# Arabidopsis thaliana HINT4, Bifunctional adenosine 5'-phosphosulfate phosphorylase/adenylylsulfatase HINT4

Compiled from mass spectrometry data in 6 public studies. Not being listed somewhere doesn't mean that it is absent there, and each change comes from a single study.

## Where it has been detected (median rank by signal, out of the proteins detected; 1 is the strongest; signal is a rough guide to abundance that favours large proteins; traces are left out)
whole plant: #2200 of 10000 (1 study)
cell suspension culture: #2700 of 4800 (1 study)
root: #3800 of 7800 (2 studies, 3700 to 3900)
seedling: #4000 of 6800 (1 study)

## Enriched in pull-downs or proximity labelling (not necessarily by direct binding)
CASP1-TurboID vs cytosolic TurboID — streptavidin pull-downs from roots of Arabidopsis thaliana seedlings fed biotin — quantified only in CASP1-TurboID (n=3)
CASP1-TurboID vs plasma membrane TurboID (SYP122) — streptavidin pull-downs from roots of Arabidopsis thaliana seedlings fed biotin — 6.5-fold (n=3)